Homo sapiens LZTR1 Leucine-zipper-like transcriptional regulator 1

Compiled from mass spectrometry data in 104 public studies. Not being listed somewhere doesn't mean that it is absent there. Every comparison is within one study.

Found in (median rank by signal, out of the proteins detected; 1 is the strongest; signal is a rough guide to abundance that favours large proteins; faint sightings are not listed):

pancreatic stellate cells	#840 of 4200 (1 study)
umbilical vein endothelial cells	#2000 of 6500 (1 study)
bone marrow mesenchymal stem cells	#1600 of 4000 (1 study)
NCI-H929 cells	#2900 of 8500 (1 study)
iPSC-derived dopaminergic neurons	#3200 of 8800 (1 study)
D283 Med cells	#3700 of 9600 (1 study)
THP-1 cells	#2600 of 4400 (3 studies, 1800 to 3800)
2-cell embryo	#3200 of 6100 (1 study)
K029A cells	#3300 of 6300 (1 study)
colorectal tumor	#4300 of 10000 (1 study)
kidney tubular epithelial cells	#4200 of 9200 (1 study)
germinal vesicle oocytes	#3500 of 6000 (1 study)
melanoma cells	#3900 of 7400 (1 study)
SNU-C5 cells (Homo sapiens with Escherichia coli)	#4300 of 9100 (1 study)
SNU-C5 cells	#4000 of 8000 (1 study)
TIG-3 cells	#3700 of 6700 (1 study)
tumor pericytes	#3400 of 5600 (1 study)
A2780 cells	#3900 of 7300 (1 study)
renal proximal tubular epithelial cells	#4000 of 7500 (1 study)
renal proximal tubular epithelial cells (Homo sapiens with BK polyomavirus)	#4100 of 7500 (1 study)
SK-MEL-28 cells	#5000 of 11000 (1 study)
HepG2 cells	#4400 of 8400 (2 studies, 3200 to 5600)
JJN-3 cells	#4500 of 8400 (1 study)
1BR3-hTERT cells	#4200 of 7400 (1 study)
prefrontal cortex	#4500 of 8500 (1 study)
K562 cells	#4500 of 7700 (7 studies, 3700 to 5400)
mesenchymal stem cells	#4300 of 6800 (1 study)
HEK293T cells	#4400 of 7200 (7 studies, 1300 to 5600)
cultured breast cell line	#4400 of 6900 (1 study)
MDA-MB-231 cells	#4600 of 7900 (2 studies, 4300 to 5000)
medulloblastoma	#4500 of 7200 (1 study)
HT-29 cells	#4600 of 7500 (1 study)
NALM-6 cells	#4800 of 8100 (1 study)
urothelial cells (Homo sapiens with BK polyomavirus)	#4600 of 7500 (1 study)
Flp-In T-REx 293 cells	#4900 of 8300 (1 study)
urothelial cells	#4700 of 7500 (1 study)
organotypic epidermis	#4500 of 6700 (1 study)
HT-1080 cells	#5100 of 8900 (1 study)
HEK293 cells	#5000 of 8200 (9 studies, middle half 4700 to 5400)
KYSE-270 cells	#5100 of 8300 (1 study)
HCT116 cells	#5600 of 9900 (2 studies, 5400 to 5800)
valve interstitial cells	#4900 of 7600 (1 study)
Flp-In 293 cells	#5000 of 7700 (1 study)
Huh7 cells	#5700 of 9800 (3 studies, 5600 to 5900)
ARPE-19 cells	#5200 of 8300 (1 study)
cultured cancer cells	#5200 of 8300 (1 study)
cardiac endothelial cells	#5300 of 8400 (1 study)
blood outgrowth endothelial cells	#5300 of 8300 (1 study)
liver endothelial cells	#5300 of 8400 (1 study)
foreskin fibroblasts	#5500 of 9000 (1 study)
lung endothelial cells	#5400 of 8500 (1 study)
HFFF-TERT fibroblasts (Homo sapiens with human cytomegalovirus)	#5000 of 7300 (1 study)
lymphoma cell lines	#5600 of 9100 (1 study)
kidney endothelial cells	#5500 of 8500 (1 study)
SH-SY5Y cells	#5800 of 9400 (3 studies, 4600 to 6600)
brain endothelial cells	#5500 of 8500 (1 study)
BT-549 cells	#5200 of 7500 (1 study)
aortic endothelial cells	#5600 of 8600 (1 study)
1321N1 cells	#6300 of 11000 (1 study)
MDA-MB-468 cells	#6300 of 11000 (1 study)
embryonic stem cells	#5800 of 9000 (1 study)
BT-20 cells	#5500 of 8100 (1 study)
iPSC-derived neurons	#5500 of 8100 (3 studies, 4200 to 5800)
LS180 cells	#6500 of 11000 (1 study)
HUVEC	#5900 of 8900 (2 studies, 5700 to 6200)
A375 cells	#6000 of 9000 (1 study)
embryoid bodies	#6100 of 9000 (1 study)
U2OS cells	#6100 of 9000 (2 studies, 5300 to 6900)
prostate cancer cells	#6300 of 9600 (1 study)

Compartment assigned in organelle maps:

cytosol (UniProt gives endomembrane system and recycling endosome)	U2OS cells, NCI-H2009 cells, NCI-H727 cells
cytosol, including cytoskeleton (UniProt gives endomembrane system and recycling endosome)	HCC827 cells, NCI-H322 cells, U251 cells

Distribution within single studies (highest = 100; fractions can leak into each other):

HCC1954 cells 100, SK-BR-3 cells 85, BT-549 cells 81, HCC1187 cells 75, down to MCF7 cells 49
CCRF-SB cells 100, COG-LL-356h cells 91, MN-60 cells 74, 697 cells 74, down to NALM-16 cells 34
SNU-182 cells 100, HLE cells 38, HLF cells 38, Huh7 cells 23, down to HuH-6 cells 6
SNU-182 cells 100, HLE cells 39, HLF cells 38, Huh7 cells 23, down to PH5CH-LTm cells 4

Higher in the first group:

DZNep vs vehicle, SARS-CoV infected — human A549-ACE2 cells — quantified only in SARS-CoV DZNep (n=4)
EBV infection (2 days) vs uninfected — primary B cells isolated from human peripheral blood and cultured — 1.9× (n=3)
EBV infection (4 days) vs uninfected — primary B cells isolated from human peripheral blood and cultured — 2.1× (n=3)
EBV infection (7 days) vs uninfected — primary B cells isolated from human peripheral blood and cultured — 1.7× (n=3)
EBV infection (14 days) vs uninfected — primary B cells isolated from human peripheral blood and cultured — 1.7× (n=3)
EBV infection (28 days) vs uninfected — primary B cells isolated from human peripheral blood and cultured — 1.8× (n=3)
ischemia vs 20% oxygen — cultured human bone marrow mesenchymal stem cells — 2.3× (n=3)
auxin-induced UPF1 depletion (12 h) vs DMSO — human HCT116 cells with auxin-inducible degron-tagged UPF1 — 1.9× (n=3)
auxin-induced UPF1 depletion (15 h) vs DMSO — human HCT116 cells with auxin-inducible degron-tagged UPF1 — 2× (n=5)
auxin-induced UPF1 depletion (18 h) vs DMSO — human HCT116 cells with auxin-inducible degron-tagged UPF1 — 1.9× (n=5)
auxin-induced UPF1 depletion (24 h) vs DMSO — human HCT116 cells with auxin-inducible degron-tagged UPF1 — 2.4× (n=4)
MG132 vs untreated, in wild type — mitochondria isolated from human HEK293 cells — 2.3× (n=3)
MLN4924 (2 µM, 24 h) vs DMSO — human HEK293T cells — 2× (n=3)
MG132 (from 2 h after infection) vs no MG132, in vaccinia virus infection at 12 h — human HFFF-TERT fibroblasts — 1.4× (n=3)
Ngn2-induced neurons (18 days) vs hiPSCs — human hiPSC-derived Ngn2-induced neurons vs human hiPSCs — 3.4× (n=2)
day 2 vs day 0 of neuronal differentiation — H9 human embryonic stem cells differentiating into induced neurons by NGN2 induction — 1.4× (n=2)
day 12 vs day 0 of neuronal differentiation — H9 human embryonic stem cells differentiating into induced neurons by NGN2 induction — 1.4× (n=2)
day 14 of neuronal induction vs undifferentiated iPSCs — human iPSC-derived cells carrying doxycycline-inducible NGN2, cultured feeder-free — 1.7× (n=3)
passage 0 vs day 17 of differentiation — human induced pluripotent stem cells differentiated into keratinocytes in culture — 1.6× (n=5)
day 7 of neuronal differentiation vs undifferentiated iPSCs — human KOLF2.1J iPSCs differentiated into neurons in culture — 1.7× (n=5)
day 10 of neuronal differentiation vs undifferentiated iPSCs — human KOLF2.1J iPSCs differentiated into neurons in culture — 2.1× (n=5)
day 14 of neuronal differentiation vs undifferentiated iPSCs — human KOLF2.1J iPSCs differentiated into neurons in culture — 2× (n=5)
day 21 of neuronal differentiation vs undifferentiated iPSCs — human KOLF2.1J iPSCs differentiated into neurons in culture — 1.6× (n=5)
imatinib-resistant ImR vs parental K562, both drug-free — human K562 chronic myeloid leukemia cells and their imatinib-resistant derivative ImR — 1.5× (n=4)
day 18 vs day 0 of neuronal induction, 2D culture — human ReNcell neural stem cells differentiated into neurons — 1.4× (n=2)
day 18 vs day 0 of neuronal induction, 3D culture — human ReNcell neural stem cells differentiated into neurons — 1.5× (n=2)

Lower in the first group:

cysteine vs untreated — human cultured cells — 1.7× (n=3)
CB039 (24 h) vs DMSO — human HCT-116 colon cancer cells — 2× (n=4)
CB093 (24 h) vs DMSO — human HCT-116 colon cancer cells — 1.6× (n=4)
hypoxia (1% O2, 1 week) vs normoxia (21% O2) — human HEK293 wild-type cells — 2.1× (n=3)
narciclasine (24 h) vs DMSO — human HMC3 microglial cells — 2× (n=3)
DMAG-17 (3 days) vs untreated — proliferative early-passage human IMR90 lung fibroblasts — 4.4× (n=3)
iPSC 201B7 vs parental dermal fibroblasts — human induced pluripotent stem cells 201B7 vs human dermal fibroblasts HDF1388 in culture — 2.2× (n=3)
chronic BRAF-inhibitor resistant vs parental, both DMSO-treated — human K029A melanoma cells — 1.7× (n=3)
compound T (48 h) vs DMSO — human LNCaP cells — 1.7× (n=3)
500 nM brequinar (7 days) vs DMSO — human PaTu-8902 pancreatic cancer cells — 1.4× (n=3)
5 uM brequinar (7 days) vs DMSO — human PaTu-8902 pancreatic cancer cells — 1.5× (n=3)
compound T (48 h) vs DMSO — human PC3 cells — 1.7× (n=3)

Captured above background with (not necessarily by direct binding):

wild-type KRAS PhastID pull-down vs no-bait control — PhastID proximity-labeling streptavidin pull-downs from human A549 cells — 180× (n=3)
KRAS G12C PhastID pull-down vs no-bait control — PhastID proximity-labeling streptavidin pull-downs from human A549 cells — 120× (n=3)
KRAS G12D PhastID pull-down vs no-bait control — PhastID proximity-labeling streptavidin pull-downs from human A549 cells — 360× (n=3)
KRAS G12V PhastID pull-down vs no-bait control — PhastID proximity-labeling streptavidin pull-downs from human A549 cells — 270× (n=3)
FLAG-STREP-Elongin-C/MYC-Elongin-B pull-down vs FLAG-STREP empty vector pull-down — anti-FLAG/STREP affinity purifications from human HEK293T cells — quantified only in Elongin-C bait (n=3)
anti-AAK1 IP from wild-type vs AAK1 knockout cells — anti-AAK1 immunoprecipitates from human hTERT RPE1 cells — 9.1× (n=4)

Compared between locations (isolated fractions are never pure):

foreskin fibroblasts vs HS980 embryonic stem cells — Homo sapiens — 1.3× higher (n=3)
100,000 g pellet vs 10,000 g pellet — extracellular vesicles from conditioned medium of human Jurkat cells — 3.3× higher (n=3)